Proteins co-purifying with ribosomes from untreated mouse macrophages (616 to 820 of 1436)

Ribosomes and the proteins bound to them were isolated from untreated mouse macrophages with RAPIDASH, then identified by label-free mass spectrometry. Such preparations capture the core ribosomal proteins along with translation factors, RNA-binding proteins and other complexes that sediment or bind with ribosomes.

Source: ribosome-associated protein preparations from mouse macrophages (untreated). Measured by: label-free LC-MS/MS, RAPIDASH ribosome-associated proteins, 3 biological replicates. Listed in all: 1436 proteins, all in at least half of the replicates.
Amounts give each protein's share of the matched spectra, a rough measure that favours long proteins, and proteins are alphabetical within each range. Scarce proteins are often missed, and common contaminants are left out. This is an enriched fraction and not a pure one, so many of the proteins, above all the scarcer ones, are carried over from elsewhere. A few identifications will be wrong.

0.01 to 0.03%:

Actl6a
Actr10
Ago1
Ago3
Aimp2
Aldh2
Aldoa
Alyref
Anapc1
Ankrd17
Anp32b
Ap3b1
Ap3d1
Arhgdia
Armc8
Arpc5l
Atp2a1
Atp5mf
Aup1
C1qc
Camk2g
Casc3
Cd180
Cd68
Cdk1
Cdk18
Ckap4
Ckb
Clic1
Clpp
Cltb
Colgalt1
Coro1b
Coro2a
Cox4i1
Csf1r
Ctss
Cyb5r3
Cycs
Dapk1
Dctn3
Dctn5
Ddx18
Ddx28
Ddx41
Ddx6
Dek
Dgkz
Dnaja1
Dnaja2
Dnaja3
Dock8
Dynlt1
Ebna1bp2
Ecpas
Eef1e1
Eif1a
Eif1ax
Eif2d
Eif4a2
Eif4b
Eif4g1
Emc2
Emd
Flnc
Fmnl1
Fth1
Ganab
Gfm1
Gmfg
Gnai2
Gnb2
Gnl1
Gns
Grn
H2-D1
H2ac20
Hacd3
Hax1
Hexa
Hnrnpa2b1
Hnrnpa3
Hnrnpdl
Hpse
Htatsf1
Htra2
Ifrd1
Ilf2
Itgb1
Kcmf1
Kpnb1
Krt7
Krt8
Lamp1
Lgals1
Lpl
Lrch4
Lsm14a
Lyz2
Maea
Map7d1
Matr3
Mbd2
Mios
Mrpl12
Mrpl17
Mrpl41
Mrpl42
Mrpl47
Mrpl50
Mrps12
Mrps15
Mrps16
Mrps17
Mrps21
Mrps24
Mta2
Mtdh
Mtor
Mtres1
Myo1b
Ncbp1
Ndufa5
Ndufa6
Ndufa8
Ndufb11
Ndufb8
Ndufs4
Nifk
Nmnat1
Nop2
Nop58
Nsun4
Numa1
Opa1
Pcbp3
Pdia3
Pdia6
Picalm
Piezo1
Pip4k2a
Plod3
Pno1
Ppp1r9b
Prdx4
Prmt5
Prpf40a
Prpf6
Prrc2c
Psmb9
Ptk2b
Ptma
Ptpn6
Ptprc
Raly
Rbm47
Rbm8a
Rbmxl1
Riok3
Rnh1
Rpl36
S100a8
Scyl1
Set
Sf3a3
Sf3b1
Slc25a1
Slc25a10
Slc25a3
Slc3a2
Smc1a
Snap23
Snrnp40
Snrpf
Soat1
Sp100
Sqor
Srp14
Srp54
Srp68
Srpk2
Srsf5
Srsf7
Stt3b
Stx7
Surf6
Tardbp
Tecr
Tmem43
Top2a
Trmt1l
Tubgcp2
Twf1
Txnl1
Ubtf
Usp9x
Vac14
Vat1
Vps51
Vti1b
Wdfy3
Wdr7
Ypel5
Ywhaq
Znf22